XP_017283643.1 cytochrome c iso-1/iso-2, Kryptolebias marmoratus

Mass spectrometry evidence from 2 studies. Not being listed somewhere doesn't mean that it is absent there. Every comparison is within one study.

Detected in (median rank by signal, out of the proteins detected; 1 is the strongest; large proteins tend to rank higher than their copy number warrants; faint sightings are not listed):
• forebrain	no. 130 of 1200 (1 study)
• brain	no. 150 of 810 (1 study)
• liver	no. 460 of 800 (1 study)